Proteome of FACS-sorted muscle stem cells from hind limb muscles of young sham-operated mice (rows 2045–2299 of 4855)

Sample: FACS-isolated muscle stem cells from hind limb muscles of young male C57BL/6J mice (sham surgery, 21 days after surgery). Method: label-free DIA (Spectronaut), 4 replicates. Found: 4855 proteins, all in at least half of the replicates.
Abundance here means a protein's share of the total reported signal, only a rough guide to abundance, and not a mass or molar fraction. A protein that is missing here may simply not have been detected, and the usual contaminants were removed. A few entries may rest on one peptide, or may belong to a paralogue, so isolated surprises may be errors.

| Rank | Gene | Name | Share (ppm) |
| --- | --- | --- | --- |
| 2045 | Reep5 | Receptor expression-enhancing protein 5 | 60 |
| 2046 | Cstf3 | Cleavage stimulation factor subunit 3 | 59 |
| 2047 | Asap2 | Arf-GAP with SH3 domain, ANK repeat and PH domain-containing protein 2 | 59 |
| 2048 | Gstt2 | Glutathione S-transferase theta-2 | 59 |
| 2049 | Gstz1 | Maleylacetoacetate isomerase | 59 |
| 2050 | Prp4k | Serine/threonine-protein kinase PRP4 homolog | 59 |
| 2051 | Pbrm1 | Protein polybromo-1 | 59 |
| 2052 | Mrpl11 | Large ribosomal subunit protein uL11m | 59 |
| 2053 | Arl6ip6 | ADP-ribosylation factor-like protein 6-interacting protein 6 | 59 |
| 2054 | Celf2 | CUGBP Elav-like family member 2 | 59 |
| 2055 | Abraxas2 | BRISC complex subunit Abraxas 2 | 59 |
| 2056 | Me2 | NAD-dependent malic enzyme, mitochondrial | 59 |
| 2057 | Scamp4 | Secretory carrier-associated membrane protein 4 | 59 |
| 2058 | Pbdc1 | Protein PBDC1 | 59 |
| 2059 | Oplah | 5-oxoprolinase | 59 |
| 2060 | Dnajb1 | DnaJ homolog subfamily B member 1 | 59 |
| 2061 | Atp6v1d | V-type proton ATPase subunit D | 59 |
| 2062 | Ubap2l | Ubiquitin-associated protein 2-like | 59 |
| 2063 | Tp53bp1 | TP53-binding protein 1 | 59 |
| 2064 | Lsm14a | Protein LSM14 homolog A | 59 |
| 2065 | Ints1 | Integrator complex subunit 1 | 59 |
| 2066 | Exosc10 | Exosome complex component 10 | 59 |
| 2067 | Mtres1 | Mitochondrial transcription rescue factor 1 | 59 |
| 2068 | Ubl5 | Ubiquitin-like protein 5 | 59 |
| 2069 | Camk2b | Calcium/calmodulin-dependent protein kinase type II subunit beta | 58 |
| 2070 | Zc3h14 | Zinc finger CCCH domain-containing protein 14 | 58 |
| 2071 | Cenpa | Histone H3-like centromeric protein A | 58 |
| 2072 | Hook3 | Protein Hook homolog 3 | 58 |
| 2073 | Emc4 | ER membrane protein complex subunit 4 | 58 |
| 2074 | Atp13a1 | Endoplasmic reticulum transmembrane helix translocase | 58 |
| 2075 | Ifitm5 | Interferon-induced transmembrane protein 5 | 58 |
| 2076 | Abhd16a | Phosphatidylserine lipase ABHD16A | 58 |
| 2077 | Stx7 | Syntaxin-7 | 58 |
| 2078 | Cab39 | Calcium-binding protein 39 | 58 |
| 2079 | Bcas2 | Pre-mRNA-splicing factor SPF27 | 58 |
| 2080 | Ostf1 | Osteoclast-stimulating factor 1 | 58 |
| 2081 | Rmdn1 | Regulator of microtubule dynamics protein 1 | 58 |
| 2082 | Ipo4 | Importin-4 | 58 |
| 2083 | Fip1l1 | Pre-mRNA 3'-end-processing factor FIP1 | 58 |
| 2084 | Nln | Neurolysin, mitochondrial | 58 |
| 2085 | Ca1 | Carbonic anhydrase 1 | 58 |
| 2086 | Ahctf1 | Protein ELYS | 58 |
| 2087 | Urod | Uroporphyrinogen decarboxylase | 58 |
| 2088 | Sympk | Symplekin | 58 |
| 2089 | Opa1 | Dynamin-like GTPase OPA1, mitochondrial | 58 |
| 2090 | Atg3 | Ubiquitin-like-conjugating enzyme ATG3 | 58 |
| 2091 | Tomm40 | Mitochondrial import receptor subunit TOM40 homolog | 58 |
| 2092 | Sparc | SPARC | 58 |
| 2093 | Fcgrt | IgG receptor FcRn large subunit p51 | 58 |
| 2094 | Emc2 | ER membrane protein complex subunit 2 | 58 |
| 2095 | Stxbp3 | Syntaxin-binding protein 3 | 58 |
| 2096 | Acat2 | Acetyl-CoA acetyltransferase, cytosolic | 58 |
| 2097 | Ap1g1 | AP-1 complex subunit gamma-1 | 58 |
| 2098 | Wasl | Actin nucleation-promoting factor WASL | 58 |
| 2099 | Mcu | Calcium uniporter protein, mitochondrial | 58 |
| 2100 | Mprip | Myosin phosphatase Rho-interacting protein | 57 |
| 2101 | Nup160 | Nuclear pore complex protein Nup160 | 57 |
| 2102 | Lypla2 | Acyl-protein thioesterase 2 | 57 |
| 2103 | Slc33a1 | Acetyl-coenzyme A transporter 1 | 57 |
| 2104 | Sirt2 | NAD-dependent protein deacetylase sirtuin-2 | 57 |
| 2105 | Plcd1 | 1-phosphatidylinositol 4,5-bisphosphate phosphodiesterase delta-1 | 57 |
| 2106 | Mtch1 | Mitochondrial carrier homolog 1 | 57 |
| 2107 | Krr1 | KRR1 small subunit processome component homolog | 57 |
| 2108 | Nrm | Nurim | 57 |
| 2109 | Tnni2 | Troponin I, fast skeletal muscle | 57 |
| 2110 | Ppp1r12b | Protein phosphatase 1 regulatory subunit 12B | 57 |
| 2111 | Nup43 | Nucleoporin Nup43 | 57 |
| 2112 | Calcr | Calcitonin receptor | 57 |
| 2113 | Atad1 | Outer mitochondrial transmembrane helix translocase | 57 |
| 2114 | Sfr1 | Swi5-dependent recombination DNA repair protein 1 homolog | 57 |
| 2115 | Iscu | Iron-sulfur cluster assembly enzyme ISCU | 57 |
| 2116 | Ano1 | Anoctamin-1 | 57 |
| 2117 | Plaa | Phospholipase A-2-activating protein | 57 |
| 2118 | Coro7 | Coronin-7 | 57 |
| 2119 | Nacc1 | Nucleus accumbens-associated protein 1 | 57 |
| 2120 | Ssbp1 | Single-stranded DNA-binding protein, mitochondrial | 57 |
| 2121 | Emc8 | ER membrane protein complex subunit 8 | 56 |
| 2122 | Ampd3 | AMP deaminase 3 | 56 |
| 2123 | Macf1 | Microtubule-actin cross-linking factor 1, isoforms 1/2/3/4 | 56 |
| 2124 | Plxnb2 | Plexin-B2 | 56 |
| 2125 | Lama5 | Laminin subunit alpha-5 | 56 |
| 2126 | Bdh2 | Dehydrogenase/reductase SDR family member 6 | 56 |
| 2127 | Gtf3c4 | General transcription factor 3C polypeptide 4 | 56 |
| 2128 | Ndufa1 | NADH dehydrogenase [ubiquinone] 1 alpha subcomplex subunit 1 | 56 |
| 2129 | Hsph1 | Heat shock protein 105 kDa | 56 |
| 2130 | Hsd17b8 | (3R)-3-hydroxyacyl-CoA dehydrogenase | 56 |
| 2131 | Ebp | 3-beta-hydroxysteroid-Delta(8),Delta(7)-isomerase | 56 |
| 2132 | Fdx1 | Adrenodoxin, mitochondrial | 56 |
| 2133 | Huwe1 | E3 ubiquitin-protein ligase HUWE1 | 56 |
| 2134 | Amdhd2 | N-acetylglucosamine-6-phosphate deacetylase | 56 |
| 2135 | Cdipt | CDP-diacylglycerol--inositol 3-phosphatidyltransferase | 56 |
| 2136 | Eef1a2 | Elongation factor 1-alpha 2 | 56 |
| 2137 | Mtx2 | Metaxin-2 | 56 |
| 2138 | Asrgl1 | Isoaspartyl peptidase/L-asparaginase | 56 |
| 2139 | Setd7 | Histone-lysine N-methyltransferase SETD7 | 56 |
| 2140 | Chtop | Chromatin target of PRMT1 protein | 56 |
| 2141 | Timm22 | Mitochondrial import inner membrane translocase subunit Tim22 | 55 |
| 2142 | Cyb5r1 | NADH-cytochrome b5 reductase 1 | 55 |
| 2143 | Tbcb | Tubulin-folding cofactor B | 55 |
| 2144 | Gmppb | Mannose-1-phosphate guanylyltransferase catalytic subunit beta | 55 |
| 2145 | Nt5c3b | 7-methylguanosine phosphate-specific 5'-nucleotidase | 55 |
| 2146 | Col4a2 | Collagen alpha-2(IV) chain | 55 |
| 2147 | Naa15 | N-alpha-acetyltransferase 15, NatA auxiliary subunit | 55 |
| 2148 | Xpo5 | Exportin-5 | 55 |
| 2149 | Csnk1a1 | Casein kinase I isoform alpha | 55 |
| 2150 | Ptgfrn | Prostaglandin F2 receptor negative regulator | 55 |
| 2151 | Fkbp9 | Peptidyl-prolyl cis-trans isomerase FKBP9 | 55 |
| 2152 | Chmp2b | Charged multivesicular body protein 2b | 55 |
| 2153 | Mettl26 | Methyltransferase-like 26 | 55 |
| 2154 | Stk25 | Serine/threonine-protein kinase 25 | 55 |
| 2155 | Skic8 | Superkiller complex protein 8 | 55 |
| 2156 | Mtfr1l | Mitochondrial fission regulator 1-like | 54 |
| 2157 | Wipf1 | WAS/WASL-interacting protein family member 1 | 54 |
| 2158 | Galm | Galactose mutarotase | 54 |
| 2159 | Ikbip | Inhibitor of nuclear factor kappa-B kinase-interacting protein | 54 |
| 2160 | Ubfd1 | Ubiquitin domain-containing protein UBFD1 | 54 |
| 2161 | Kpna3 | Importin subunit alpha-4 | 54 |
| 2162 | Larp4b | La-related protein 4B | 54 |
| 2163 | Atp6v1g1 | V-type proton ATPase subunit G 1 | 54 |
| 2164 | Rab34 | Ras-related protein Rab-34 | 54 |
| 2165 | Msra | Mitochondrial peptide methionine sulfoxide reductase | 54 |
| 2166 | Cops4 | COP9 signalosome complex subunit 4 | 54 |
| 2167 | Lmod1 | Leiomodin-1 | 54 |
| 2168 | Plrg1 | Pleiotropic regulator 1 | 54 |
| 2169 | Hint2 | Adenosine 5'-monophosphoramidase HINT2 | 54 |
| 2170 | Pcbd1 | Pterin-4-alpha-carbinolamine dehydratase | 54 |
| 2171 | Cdk6 | Cyclin-dependent kinase 6 | 54 |
| 2172 | Alad | Delta-aminolevulinic acid dehydratase | 54 |
| 2173 | Sigmar1 | Sigma non-opioid intracellular receptor 1 | 54 |
| 2174 | Rbm12 | RNA-binding protein 12 | 54 |
| 2175 | Cops8 | COP9 signalosome complex subunit 8 | 54 |
| 2176 | Mapt | Microtubule-associated protein tau | 53 |
| 2177 | Cdc23 | Cell division cycle protein 23 homolog | 53 |
| 2178 | Rps6ka4 | Ribosomal protein S6 kinase alpha-4 | 53 |
| 2179 | Rpl37a | Large ribosomal subunit protein eL43 | 53 |
| 2180 | Larp1 | La-related protein 1 | 53 |
| 2181 | Pitpnb | Phosphatidylinositol transfer protein beta isoform | 53 |
| 2182 | Pten | Phosphatidylinositol 3,4,5-trisphosphate 3-phosphatase and dual-specificity protein phosphatase PTEN | 53 |
| 2183 | Ankrd46 | Ankyrin repeat domain-containing protein 46 | 53 |
| 2184 | Endod1 | Endonuclease domain-containing 1 protein | 53 |
| 2185 | Smarca4 | SWI/SNF-related matrix-associated actin-dependent regulator of chromatin subfamily A member 4 | 53 |
| 2186 | Rcor3 | REST corepressor 3 | 53 |
| 2187 | Ryr1 | Ryanodine receptor 1 | 53 |
| 2188 | Ttc38 | Tetratricopeptide repeat protein 38 | 53 |
| 2189 | Abcf1 | ATP-binding cassette sub-family F member 1 | 53 |
| 2190 | Git2 | ARF GTPase-activating protein GIT2 | 53 |
| 2191 | Ddx18 | ATP-dependent RNA helicase DDX18 | 53 |
| 2192 | Ncbp2 | Nuclear cap-binding protein subunit 2 | 53 |
| 2193 | Aldh3b1 | Aldehyde dehydrogenase family 3 member B1 | 53 |
| 2194 | Rbm17 | Splicing factor 45 | 53 |
| 2195 | Cst3 | Cystatin-C | 53 |
| 2196 | Mars1 | Methionine--tRNA ligase, cytoplasmic | 53 |
| 2197 | Uqcr10 | Cytochrome b-c1 complex subunit 9 | 52 |
| 2198 | Zc3hc1 | Zinc finger C3HC-type protein 1 | 52 |
| 2199 | Cys1 | Cystin-1 | 52 |
| 2200 | Pmpca | Mitochondrial-processing peptidase subunit alpha | 52 |
| 2201 | Chchd2 | Coiled-coil-helix-coiled-coil-helix domain-containing protein 2 | 52 |
| 2202 | Pnn | Pinin | 52 |
| 2203 | Lactb2 | Endoribonuclease LACTB2 | 52 |
| 2204 | Trim25 | E3 ubiquitin/ISG15 ligase TRIM25 | 52 |
| 2205 | Jagn1 | Protein jagunal homolog 1 | 52 |
| 2206 | Dnttip2 | Deoxynucleotidyltransferase terminal-interacting protein 2 | 52 |
| 2207 | Zmat2 | Zinc finger matrin-type protein 2 | 52 |
| 2208 | Sqor | Sulfide:quinone oxidoreductase, mitochondrial | 52 |
| 2209 | Vps4a | Vacuolar protein sorting-associated protein 4A | 52 |
| 2210 | Epn2 | Epsin-2 | 52 |
| 2211 | Ppp2cb | Serine/threonine-protein phosphatase 2A catalytic subunit beta isoform | 52 |
| 2212 | H2-D1 | H-2 class I histocompatibility antigen, D-B alpha chain | 52 |
| 2213 | Rnf40 | E3 ubiquitin-protein ligase BRE1B | 52 |
| 2214 | Ptrhd1 | Putative peptidyl-tRNA hydrolase PTRHD1 | 52 |
| 2215 | Tom1l2 | TOM1-like protein 2 | 52 |
| 2216 | Arhgap6 | Rho GTPase-activating protein 6 | 52 |
| 2217 | Nup37 | Nucleoporin Nup37 | 52 |
| 2218 | Ss18 | Protein SSXT | 52 |
| 2219 | Mob4 | MOB-like protein phocein | 52 |
| 2220 | Cdk11b | Cyclin-dependent kinase 11B | 52 |
| 2221 | Stom | Stomatin | 52 |
| 2222 | Txnrd3 | Thioredoxin reductase 3 | 52 |
| 2223 | Mgst3 | Glutathione S-transferase 3, mitochondrial | 51 |
| 2224 | Reep3 | Receptor expression-enhancing protein 3 | 51 |
| 2225 | Ccdc50 | Coiled-coil domain-containing protein 50 | 51 |
| 2226 | Itga6 | Integrin alpha-6 | 51 |
| 2227 | Cap2 | Adenylyl cyclase-associated protein 2 | 51 |
| 2228 | Adnp | Activity-dependent neuroprotector homeobox protein | 51 |
| 2229 | Chp1 | Calcineurin B homologous protein 1 | 51 |
| 2230 | Tubb4a | Tubulin beta-4A chain | 51 |
| 2231 | Ghitm | Growth hormone-inducible transmembrane protein | 51 |
| 2232 | Max | Protein max | 51 |
| 2233 | Bckdha | 2-oxoisovalerate dehydrogenase subunit alpha, mitochondrial | 51 |
| 2234 | Tmem230 | Transmembrane protein 230 | 51 |
| 2235 | Ppp4r2 | Serine/threonine-protein phosphatase 4 regulatory subunit 2 | 51 |
| 2236 | Stat1 | Signal transducer and activator of transcription 1 | 51 |
| 2237 | Cd82 | CD82 antigen | 51 |
| 2238 | Cnot2 | CCR4-NOT transcription complex subunit 2 | 51 |
| 2239 | Naga | Alpha-N-acetylgalactosaminidase | 51 |
| 2240 | Vma21 | Vacuolar ATPase assembly integral membrane protein Vma21 | 51 |
| 2241 | Scaf8 | SR-related and CTD-associated factor 8 | 51 |
| 2242 | Cnot1 | CCR4-NOT transcription complex subunit 1 | 51 |
| 2243 | Ccdc124 | Coiled-coil domain-containing protein 124 | 51 |
| 2244 | Coasy | Bifunctional coenzyme A synthase | 51 |
| 2245 | Slc4a1 | Band 3 anion transport protein | 50 |
| 2246 | Crlf1 | Cytokine receptor-like factor 1 | 50 |
| 2247 | Tm9sf4 | Transmembrane 9 superfamily member 4 | 50 |
| 2248 | Nifk | MKI67 FHA domain-interacting nucleolar phosphoprotein | 50 |
| 2249 | Cdc42bpb | Serine/threonine-protein kinase MRCK beta | 50 |
| 2250 | Atxn2l | Ataxin-2-like protein | 50 |
| 2251 | Ndufs8 | NADH dehydrogenase [ubiquinone] iron-sulfur protein 8, mitochondrial | 50 |
| 2252 | Babam1 | BRISC and BRCA1-A complex member 1 | 50 |
| 2253 | Wdr12 | Ribosome biogenesis protein WDR12 | 50 |
| 2254 | Niban2 | Protein Niban 2 | 50 |
| 2255 | Dctn4 | Dynactin subunit 4 | 50 |
| 2256 | Stam | Signal transducing adapter molecule 1 | 50 |
| 2257 | Cops7a | COP9 signalosome complex subunit 7a | 50 |
| 2258 | Ccdc134 | Coiled-coil domain-containing protein 134 | 50 |
| 2259 | Dtd1 | D-aminoacyl-tRNA deacylase 1 | 50 |
| 2260 | Ptgr1 | Prostaglandin reductase 1 | 50 |
| 2261 | Rabif | Guanine nucleotide exchange factor MSS4 | 50 |
| 2262 | Acss1 | Acetyl-coenzyme A synthetase 2-like, mitochondrial | 49 |
| 2263 | Scarb2 | Lysosome membrane protein 2 | 49 |
| 2264 | Eif4ebp1 | Eukaryotic translation initiation factor 4E-binding protein 1 | 49 |
| 2265 | Atp2a3 | Sarcoplasmic/endoplasmic reticulum calcium ATPase 3 | 49 |
| 2266 | Becn1 | Beclin-1 | 49 |
| 2267 | Exosc6 | Exosome complex component MTR3 | 49 |
| 2268 | Ndufa11 | NADH dehydrogenase [ubiquinone] 1 alpha subcomplex subunit 11 | 49 |
| 2269 | Ppp2r5c | Serine/threonine-protein phosphatase 2A 56 kDa regulatory subunit gamma isoform | 49 |
| 2270 | Ctsl | Procathepsin L | 49 |
| 2271 | Mfge8 | Lactadherin | 49 |
| 2272 | Hmgcl | Hydroxymethylglutaryl-CoA lyase, mitochondrial | 49 |
| 2273 | Arpin | Arpin | 49 |
| 2274 | Timm23 | Mitochondrial import inner membrane translocase subunit Tim23 | 49 |
| 2275 | Nudcd2 | NudC domain-containing protein 2 | 49 |
| 2276 | Rtf1 | RNA polymerase-associated protein RTF1 homolog | 49 |
| 2277 | Dpy30 | Protein dpy-30 homolog | 49 |
| 2278 | Usp9x | Ubiquitin carboxyl-terminal hydrolase 9X | 49 |
| 2279 | Crnkl1 | Crooked neck-like protein 1 | 49 |
| 2280 | Ncoa5 | Nuclear receptor coactivator 5 | 49 |
| 2281 | Sh3glb2 | Endophilin-B2 | 49 |
| 2282 | Gfus | GDP-L-fucose synthase | 49 |
| 2283 | Mrpl28 | Large ribosomal subunit protein bL28m | 49 |
| 2284 | Arpp19 | cAMP-regulated phosphoprotein 19 | 49 |
| 2285 | Cryab | Alpha-crystallin B chain | 49 |
| 2286 | Cox7c | Cytochrome c oxidase subunit 7C, mitochondrial | 49 |
| 2287 | Gnai3 | Guanine nucleotide-binding protein G(i) subunit alpha-3 | 49 |
| 2288 | Vps26b | Vacuolar protein sorting-associated protein 26B | 48 |
| 2289 | Clns1a | Methylosome subunit pICln | 48 |
| 2290 | Psmb8 | Proteasome subunit beta type-8 | 48 |
| 2291 | Pld3 | 5'-3' exonuclease PLD3 | 48 |
| 2292 | Klc1 | Kinesin light chain 1 | 48 |
| 2293 | Chmp3 | Charged multivesicular body protein 3 | 48 |
| 2294 | Tmx2 | Thioredoxin-related transmembrane protein 2 | 48 |
| 2295 | Ubqln2 | Ubiquilin-2 | 48 |
| 2296 | Ing5 | Inhibitor of growth protein 5 | 48 |
| 2297 | Tmem165 | Putative divalent cation/proton antiporter TMEM165 | 48 |
| 2298 | Umps | Uridine 5'-monophosphate synthase | 48 |
| 2299 | Mdp1 | Magnesium-dependent phosphatase 1 | 48 |